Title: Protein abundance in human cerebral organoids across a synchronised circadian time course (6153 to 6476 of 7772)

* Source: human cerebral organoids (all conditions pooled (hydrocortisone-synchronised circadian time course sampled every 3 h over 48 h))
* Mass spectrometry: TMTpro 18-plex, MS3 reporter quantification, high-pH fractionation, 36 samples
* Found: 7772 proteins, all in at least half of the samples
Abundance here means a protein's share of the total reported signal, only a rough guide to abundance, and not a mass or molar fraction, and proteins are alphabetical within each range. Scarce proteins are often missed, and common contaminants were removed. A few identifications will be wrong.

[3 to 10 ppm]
gene	protein id	protein name
ADGRB3	O60242	Adhesion G protein-coupled receptor B3
ADGRG2	Q8IZP9	Adhesion G-protein coupled receptor G2
AMBRA1	Q9C0C7	Activating molecule in BECN1-regulated autophagy protein 1
AMOTL2	Q9Y2J4	Angiomotin-like protein 2
ATM	Q13315	Serine-protein kinase ATM
ATP13A3	Q9H7F0	Polyamine-transporting ATPase 13A3
B9D1	Q9UPM9	B9 domain-containing protein 1
BAG2	O95816	BAG family molecular chaperone regulator 2
BBS1	Q8NFJ9	BBSome complex member BBS1
BBX	Q8WY36	HMG box transcription factor BBX
BCL7C	Q8WUZ0	B-cell CLL/lymphoma 7 protein family member C
BLOC1S4	Q9NUP1	Biogenesis of lysosome-related organelles complex 1 subunit 4
BLTP2	Q14667	Bridge-like lipid transfer protein family member 2
BRD9	Q9H8M2	Bromodomain-containing protein 9
BTBD2	Q9BX70	BTB/POZ domain-containing protein 2
C1orf43	Q9BWL3	Protein C1orf43
CASC3	O15234	Protein CASC3
CASKIN2	Q8WXE0	Caskin-2
CASZ1	Q86V15	Zinc finger protein castor homolog 1
CCDC120	Q96HB5	Coiled-coil domain-containing protein 120
CCDC80	Q76M96	Coiled-coil domain-containing protein 80
CCN1	O00622	CCN family member 1
CD99	P14209	CD99 antigen
CDK5RAP2	Q96SN8	CDK5 regulatory subunit-associated protein 2
CECR2	Q9BXF3	Chromatin remodeling regulator CECR2
CFAP410	O43822	Cilia- and flagella-associated protein 410
CIT	O14578	Citron Rho-interacting kinase
CLIP4	Q8N3C7	CAP-Gly domain-containing linker protein 4
COL5A2	P05997	Collagen alpha-2(V) chain
CPNE8/CPNE9/CPNE5	Q86YQ8	Copine-8
CRTC3	Q6UUV7	CREB-regulated transcription coactivator 3
CTIF	O43310	CBP80/20-dependent translation initiation factor
DAB2	P98082	Disabled homolog 2
DCAF10	Q5QP82	DDB1- and CUL4-associated factor 10
DCAF5	Q96JK2	DDB1- and CUL4-associated factor 5
DDX51	Q8N8A6	ATP-dependent RNA helicase DDX51
DENND11	A4D1U4	DENN domain-containing protein 11
DENND5B	Q6ZUT9	DENN domain-containing protein 5B
DNAH1	Q9P2D7	Dynein axonemal heavy chain 1
DNAJB9	Q9UBS3	DnaJ homolog subfamily B member 9
DNAJC1	Q96KC8	DnaJ homolog subfamily C member 1
DPP8	Q6V1X1	Dipeptidyl peptidase 8
DROSHA	Q9NRR4	Ribonuclease 3
DTNBP1	Q96EV8	Dysbindin
DUSP9/DUSP6/DUSP7	Q99956	Dual specificity protein phosphatase 9
DYM	Q7RTS9	Dymeclin
DYNC2I2	Q96EX3	Cytoplasmic dynein 2 intermediate chain 2
EFEMP2	O95967	EGF-containing fibulin-like extracellular matrix protein 2
EHD2	Q9NZN4	EH domain-containing protein 2
ENDOG	Q14249	Endonuclease G, mitochondrial
ENTPD6	O75354	Ectonucleoside triphosphate diphosphohydrolase 6
EOMES	O95936	Eomesodermin homolog
EPC2	Q52LR7	Enhancer of polycomb homolog 2
FAM171B	Q6P995	Protein FAM171B
FAM8A1	Q9UBU6	Protein FAM8A1
FAR1	Q8WVX9	Fatty acyl-CoA reductase 1
FEZ1	Q99689	Fasciculation and elongation protein zeta-1
FHIP2B	Q86V87	FHF complex subunit HOOK-interacting protein 2B
FNBP4	Q8N3X1	Formin-binding protein 4
FUNDC2	Q9BWH2	FUN14 domain-containing protein 2
FXYD7	P58549	FXYD domain-containing ion transport regulator 7
GARRE1	O15063	Granule associated Rac and RHOG effector protein 1
GDF10	P55107	Growth/differentiation factor 10
GET1	O00258	Guided entry of tail-anchored proteins factor 1
GIGYF1	O75420	GRB10-interacting GYF protein 1
GLCCI1	Q86VQ1	Glucocorticoid-induced transcript 1 protein
GPD1	P21695	Glycerol-3-phosphate dehydrogenase [NAD(+)], cytoplasmic
GRPEL2	Q8TAA5	GrpE protein homolog 2, mitochondrial
GUCY1A1	Q02108	Guanylate cyclase soluble subunit alpha-1
GYG2	O15488	Glycogenin-2
HAUS1	Q96CS2	HAUS augmin-like complex subunit 1
HECW2	Q9P2P5	E3 ubiquitin-protein ligase HECW2
HEXIM2	Q96MH2	Protein HEXIM2
HPS4	Q9NQG7	BLOC-3 complex member HPS4
ICE2	Q659A1	Little elongation complex subunit 2
IGFBPL1	Q8WX77	Insulin-like growth factor-binding protein-like 1
IL17RD	Q8NFM7	Interleukin-17 receptor D
INTS8	Q75QN2	Integrator complex subunit 8
ITGB4	P16144	Integrin beta-4
KCTD2	Q14681	BTB/POZ domain-containing protein KCTD2
KCTD6	Q8NC69	BTB/POZ domain-containing protein KCTD6
KLHL11	Q9NVR0	Kelch-like protein 11
KMT2C	Q8NEZ4	Histone-lysine N-methyltransferase 2C
KRI1	Q8N9T8	Protein KRI1 homolog
KRIT1	O00522	Krev interaction trapped protein 1
LPGAT1	Q92604	Acyl-CoA:lysophosphatidylglycerol acyltransferase 1
LRRTM4	Q86VH4	Leucine-rich repeat transmembrane neuronal protein 4
MAB21L1/MAB21L2	Q13394	Putative nucleotidyltransferase MAB21L1
MAF1	Q9H063	Repressor of RNA polymerase III transcription MAF1 homolog
MAFG	O15525	Transcription factor MafG
MAP2K3	P46734	Dual specificity mitogen-activated protein kinase kinase 3
MAP7D2	Q96T17	MAP7 domain-containing protein 2
MAPDA	Q6DHV7	N6-Methyl-AMP deaminase
MED9	Q9NWA0	Mediator of RNA polymerase II transcription subunit 9
MLF2	Q15773	Myeloid leukemia factor 2
MMADHC	Q9H3L0	Cobalamin trafficking protein CblD
MRPL3	P09001	Large ribosomal subunit protein uL3m
MRPL40	Q9NQ50	Large ribosomal subunit protein mL40
MRPL52	Q86TS9	Large ribosomal subunit protein mL52
MRPL57	Q9BQC6	Large ribosomal subunit protein mL63
MTMR12	Q9C0I1	Myotubularin-related protein 12
NAV2	Q8IVL1	Neuron navigator 2
NCOA1	Q15788	Nuclear receptor coactivator 1
NFIC	P08651	Nuclear factor 1 C-type
NFKBIL1	Q9UBC1	NF-kappa-B inhibitor-like protein 1
NPNT	Q6UXI9	Nephronectin
NRDE2	Q9H7Z3	Nuclear exosome regulator NRDE2
NSUN5P2	Q63ZY6	Putative methyltransferase NSUN5C
NTMT1	Q9BV86	N-terminal Xaa-Pro-Lys N-methyltransferase 1
OXSM	Q9NWU1	3-oxoacyl-[acyl-carrier-protein] synthase, mitochondrial
P3H2	Q8IVL5	Prolyl 3-hydroxylase 2
PAXIP1	Q6ZW49	PAX-interacting protein 1
PEX16	Q9Y5Y5	Peroxisomal membrane protein PEX16
PIK3CB	P42338	Phosphatidylinositol 4,5-bisphosphate 3-kinase catalytic subunit beta isoform
PLEKHA6	Q9Y2H5	Pleckstrin homology domain-containing family A member 6
PLPPR1	Q8TBJ4	Phospholipid phosphatase-related protein type 1
POGLUT2	Q6UW63	Protein O-glucosyltransferase 2
POU3F2	P20265	POU domain, class 3, transcription factor 2
PPP1R12B	O60237	Protein phosphatase 1 regulatory subunit 12B
PPP1R13B	Q96KQ4	Apoptosis-stimulating of p53 protein 1
PPP1R13L	Q8WUF5	RelA-associated inhibitor
PPP1R3D	O95685	Protein phosphatase 1 regulatory subunit 3D
PPP1R3E	Q9H7J1	Protein phosphatase 1 regulatory subunit 3E
PPP2R2D	Q66LE6	Serine/threonine-protein phosphatase 2A 55 kDa regulatory subunit B delta isoform
PRDM16	Q9HAZ2	Histone-lysine N-methyltransferase PRDM16
PRKCZ	Q05513	Protein kinase C zeta type
PRKD1	Q15139	Serine/threonine-protein kinase D1
PRKG1	Q13976	cGMP-dependent protein kinase 1
PTOV1	Q86YD1	Prostate tumor-overexpressed gene 1 protein
RAD54L2	Q9Y4B4	Helicase ARIP4
RAI1	Q7Z5J4	Retinoic acid-induced protein 1
RGS12	O14924	Regulator of G-protein signaling 12
RPS6KB2	Q9UBS0	Ribosomal protein S6 kinase beta-2
SALL1	Q9NSC2	Sal-like protein 1
SCAMP4	Q969E2	Secretory carrier-associated membrane protein 4
SCML2	Q9UQR0	Sex comb on midleg-like protein 2
SDCCAG8	Q86SQ7	Serologically defined colon cancer antigen 8
SEC22A	Q96IW7	Vesicle-trafficking protein SEC22a
SEC61A2	Q9H9S3	Protein transport protein Sec61 subunit alpha isoform 2
SEMA4D	Q92854	Semaphorin-4D
SGCB	Q16585	Beta-sarcoglycan
SHROOM3	Q8TF72	Protein Shroom3
SIK2	Q9H0K1	Serine/threonine-protein kinase SIK2
SIPA1L1	O43166	Signal-induced proliferation-associated 1-like protein 1
SLC17A5	Q9NRA2	Sialin
SLC18A3	Q16572	Vesicular acetylcholine transporter
SLC22A17	Q8WUG5	Solute carrier family 22 member 17
SLC39A11	Q8N1S5	Zinc transporter ZIP11
SLC8A2	Q9UPR5	Sodium/calcium exchanger 2
SOAT1	P35610	Sterol O-acyltransferase 1
SOX2	P48431	Transcription factor SOX-2
SRFBP1	Q8NEF9	Serum response factor-binding protein 1
SSH3	Q8TE77	Protein phosphatase Slingshot homolog 3
ST6GALNAC3	Q8NDV1	Alpha-N-acetylgalactosaminide alpha-2,6-sialyltransferase 3
STX6	O43752	Syntaxin-6
SULT4A1	Q9BR01	Sulfotransferase 4A1
SUPT7L	O94864	STAGA complex 65 subunit gamma
SYT5	O00445	Synaptotagmin-5
TANC1	Q9C0D5	Protein TANC1
TANGO6	Q9C0B7	Transport and Golgi organization protein 6 homolog
TAOK3	Q9H2K8	Serine/threonine-protein kinase TAO3
TASOR2	Q5VWN6	Protein TASOR 2
TATDN3	Q17R31	Deoxyribonuclease TATDN3
TBC1D22A	Q8WUA7	TBC1 domain family member 22A
TCEAL2	Q9H3H9	Transcription elongation factor A protein-like 2
TCEAL8	Q8IYN2	Transcription elongation factor A protein-like 8
TENM1	Q9UKZ4	Teneurin-1
TFB2M	Q9H5Q4	Dimethyladenosine transferase 2, mitochondrial
TGFB1I1	O43294	Transforming growth factor beta-1-induced transcript 1 protein
TJP3	O95049	Tight junction protein ZO-3
TMEM9	Q9P0T7	Proton-transporting V-type ATPase complex assembly regulator TMEM9
TRAPPC14	Q8WVR3	Trafficking protein particle complex subunit 14
TRIM13	O60858	E3 ubiquitin-protein ligase TRIM13
TRIM9	Q9C026	E3 ubiquitin-protein ligase TRIM9
TSPAN10	Q9H1Z9	Tetraspanin-10
TTI2	Q6NXR4	TELO2-interacting protein 2
UBE2J1	Q9Y385	Ubiquitin-conjugating enzyme E2 J1
UBP1	Q9NZI7	Upstream-binding protein 1
UHRF2	Q96PU4	E3 ubiquitin-protein ligase UHRF2
UQCC6	Q69YU5	Ubiquinol-cytochrome c reductase complex assembly factor 6
VHL	P40337	von Hippel-Lindau disease tumor suppressor
VPS13D	Q5THJ4	Intermembrane lipid transfer protein VPS13D
VPS37C	A5D8V6	Vacuolar protein sorting-associated protein 37C
WDR59	Q6PJI9	GATOR2 complex protein WDR59
WDSUB1	Q8N9V3	WD repeat, SAM and U-box domain-containing protein 1
WSCD1	Q658N2	Sialate:O-sulfotransferase 1
YIF1A	O95070	Protein YIF1A
ZGPAT	Q8N5A5	Zinc finger CCCH-type with G patch domain-containing protein
ZNF423	Q2M1K9	Zinc finger protein 423
ZNF652	Q9Y2D9	Zinc finger protein 652
ZNF668	Q96K58	Zinc finger protein 668
ZNF706	Q9Y5V0	Zinc finger protein 706
ZSCAN18	Q8TBC5	Zinc finger and SCAN domain-containing protein 18

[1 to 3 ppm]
gene name	accession	protein
ABHD14A	Q9BUJ0	Protein ABHD14A
ABT1	Q9ULW3	Activator of basal transcription 1
ACAD10	Q6JQN1	Acyl-CoA dehydrogenase family member 10
ANAPC4	Q9UJX5	Anaphase-promoting complex subunit 4
ANKRD13D	Q6ZTN6	Ankyrin repeat domain-containing protein 13D
APC2	O95996	Adenomatous polyposis coli protein 2
ARHGEF10	O15013	Rho guanine nucleotide exchange factor 10
ATAD2	Q6PL18	ATPase family AAA domain-containing protein 2
B4GALT3	O60512	Beta-1,4-galactosyltransferase 3
BACH2	Q9BYV9	Transcription regulator protein BACH2
BAD	Q92934	Bcl2-associated agonist of cell death
BEND5	Q7L4P6	BEN domain-containing protein 5
BRD1	O95696	Bromodomain-containing protein 1
C8orf33	Q9H7E9	UPF0488 protein C8orf33
CALCOCO2	Q13137	Calcium-binding and coiled-coil domain-containing protein 2
CCDC136	Q96JN2	Coiled-coil domain-containing protein 136
CCDC137	Q6PK04	Coiled-coil domain-containing protein 137
CCPG1	Q9ULG6	Cell cycle progression protein 1
CELSR3	Q9NYQ7	Cadherin EGF LAG seven-pass G-type receptor 3
CENPF	P49454	Centromere protein F
CEP128	Q6ZU80	Centrosomal protein of 128 kDa
CEP78	Q5JTW2	Centrosomal protein of 78 kDa
CEP85	Q6P2H3	Centrosomal protein of 85 kDa
CERS4	Q9HA82	Ceramide synthase 4
CFI	P05156	Complement factor I
CHAF1B	Q13112	Chromatin assembly factor 1 subunit B
CNTNAP5	Q8WYK1	Contactin-associated protein-like 5
COA4	Q9NYJ1	Cytochrome c oxidase assembly factor 4 homolog, mitochondrial
CPEB3	Q8NE35	Cytoplasmic polyadenylation element-binding protein 3
CYHR1	Q6ZMK1	Cysteine and histidine-rich protein 1
DIRAS2	Q96HU8	GTP-binding protein Di-Ras2
EDNRB	P24530	Endothelin receptor type B
ELAPOR1	Q6UXG2	Endosome/lysosome-associated apoptosis and autophagy regulator 1
EPC1	Q9H2F5	Enhancer of polycomb homolog 1
ESRP2	Q9H6T0	Epithelial splicing regulatory protein 2
FAM171A1	Q5VUB5	Protein FAM171A1
FAM234B	A2RU67	Protein FAM234B
FBXO11	Q86XK2	F-box only protein 11
FHOD3	Q2V2M9	FH1/FH2 domain-containing protein 3
FOXO3B/ZNF286B	A0A2Z4LIS9	Forkhead box protein O3B
FRMD8	Q9BZ67	FERM domain-containing protein 8
GAB2	Q9UQC2	GRB2-associated-binding protein 2
GABPA	Q06546	GA-binding protein alpha chain
GAD1	Q99259	Glutamate decarboxylase 1
GDPD5	Q8WTR4	Glycerophosphodiester phosphodiesterase domain-containing protein 5
GGACT	Q9BVM4	Gamma-glutamylaminecyclotransferase
GNB5	O14775	Guanine nucleotide-binding protein subunit beta-5
GNG10	P50151	Guanine nucleotide-binding protein G(I)/G(S)/G(O) subunit gamma-10
HIRA	P54198	Protein HIRA
HPGD	P15428	15-hydroxyprostaglandin dehydrogenase [NAD(+)]
HSD3B7	Q9H2F3	3 beta-hydroxysteroid dehydrogenase type 7
KCNJ13	O60928	Inward rectifier potassium channel 13
KCTD3	Q9Y597	BTB/POZ domain-containing protein KCTD3
KIAA0586	Q9BVV6	Protein TALPID3
LPIN1	Q14693	Phosphatidate phosphatase LPIN1
LRFN3	Q9BTN0	Leucine-rich repeat and fibronectin type-III domain-containing protein 3
LRRC41	Q15345	Leucine-rich repeat-containing protein 41
MAEA	Q7L5Y9	E3 ubiquitin-protein transferase MAEA
MAML1	Q92585	Mastermind-like protein 1
MAPKAPK5	Q8IW41	MAP kinase-activated protein kinase 5
MBD2	Q9UBB5	Methyl-CpG-binding domain protein 2
MKI67	P46013	Proliferation marker protein Ki-67
MSL2	Q9HCI7	E3 ubiquitin-protein ligase MSL2
MTUS2	Q5JR59	Microtubule-associated tumor suppressor candidate 2
NCAPG	Q9BPX3	Condensin complex subunit 3
NCOA2	Q15596	Nuclear receptor coactivator 2
NMRAL1	Q9HBL8	NmrA-like family domain-containing protein 1
NOCT	Q9UK39	Nocturnin
NPRL3	Q12980	GATOR1 complex protein NPRL3
NSA2	O95478	Ribosome biogenesis protein NSA2 homolog
ORC2	Q13416	Origin recognition complex subunit 2
OTUD5	Q96G74	OTU domain-containing protein 5
PAAT	Q9H8K7	ATPase PAAT
PABIR1	Q96E09	PPP2R1A-PPP2R2A-interacting phosphatase regulator 1
PCDH17	O14917	Protocadherin-17
PDE3A	Q14432	cGMP-inhibited 3',5'-cyclic phosphodiesterase 3A
PINX1	Q96BK5	PIN2/TERF1-interacting telomerase inhibitor 1
PLCH1	Q4KWH8	1-phosphatidylinositol 4,5-bisphosphate phosphodiesterase eta-1
PMS2	P54278	Mismatch repair endonuclease PMS2
POMP	Q9Y244	Proteasome maturation protein
PPP2R3B	Q9Y5P8	Serine/threonine-protein phosphatase 2A regulatory subunit B'' subunit beta
PPP4R3B	Q5MIZ7	Serine/threonine-protein phosphatase 4 regulatory subunit 3B
PRDM8	Q9NQV8	PR domain zinc finger protein 8
PRKCD	Q05655	Protein kinase C delta type
PTEN	P60484	Phosphatidylinositol 3,4,5-trisphosphate 3-phosphatase and dual-specificity protein phosphatase PTEN
RAB15	P59190	Ras-related protein Rab-15
RAPGEF6	Q8TEU7	Rap guanine nucleotide exchange factor 6
RASAL2	Q9UJF2	Ras GTPase-activating protein nGAP
RCAN1/RCAN3	P53805	Calcipressin-1
RETREG1	Q9H6L5	Reticulophagy regulator 1
RIMS3	Q9UJD0	Regulating synaptic membrane exocytosis protein 3
RNF139	Q8WU17	E3 ubiquitin-protein ligase RNF139
RNF167	Q9H6Y7	E3 ubiquitin-protein ligase RNF167
RPP25	Q9BUL9	Ribonuclease P protein subunit p25
SAP30L	Q9HAJ7	Histone deacetylase complex subunit SAP30L
SCG3	Q8WXD2	Secretogranin-3
SESN2	P58004	Sestrin-2
SGIP1	Q9BQI5	SH3-containing GRB2-like protein 3-interacting protein 1
SIPA1	Q96FS4	Signal-induced proliferation-associated protein 1
SLC25A36	Q96CQ1	Solute carrier family 25 member 36
SLC46A1	Q96NT5	Proton-coupled folate transporter
SLC7A14	Q8TBB6	Solute carrier family 7 member 14
SMC6	Q96SB8	Structural maintenance of chromosomes protein 6
SMG7	Q92540	Nonsense-mediated mRNA decay factor SMG7
SMPD2	O60906	Sphingomyelin phosphodiesterase 2
SORCS3	Q9UPU3	VPS10 domain-containing receptor SorCS3
SPECC1	Q5M775	Cytospin-B
STX16	O14662	Syntaxin-16
TAB2	Q9NYJ8	TGF-beta-activated kinase 1 and MAP3K7-binding protein 2
TBC1D2B	Q9UPU7	TBC1 domain family member 2B
THTPA	Q9BU02	Thiamine-triphosphatase
TIMM17B	O60830	Mitochondrial import inner membrane translocase subunit Tim17-B
TLK1	Q9UKI8	Serine/threonine-protein kinase tousled-like 1
TMEM72	A0PK05	Transmembrane protein 72
TRIM21	P19474	E3 ubiquitin-protein ligase TRIM21
TSPAN9	O75954	Tetraspanin-9
TTPAL	Q9BTX7	Alpha-tocopherol transfer protein-like
UBTD1	Q9HAC8	Ubiquitin domain-containing protein 1
UIMC1	Q96RL1	BRCA1-A complex subunit RAP80
UQCC3	Q6UW78	Ubiquinol-cytochrome-c reductase complex assembly factor 3
URGCP	Q8TCY9	Up-regulator of cell proliferation
USP28	Q96RU2	Ubiquitin carboxyl-terminal hydrolase 28
UTP4	Q969X6	U3 small nucleolar RNA-associated protein 4 homolog
VSTM2L	Q96N03	V-set and transmembrane domain-containing protein 2-like protein
WBP4	O75554	WW domain-binding protein 4
ZDBF2	Q9HCK1	DBF4-type zinc finger-containing protein 2
ZFHX2	Q9C0A1	Zinc finger homeobox protein 2
ZFPM2	Q8WW38	Zinc finger protein ZFPM2
ZNF414	Q96IQ9	Zinc finger protein 414
ZNF516	Q92618	Zinc finger protein 516
ZNF768	Q9H5H4	Zinc finger protein 768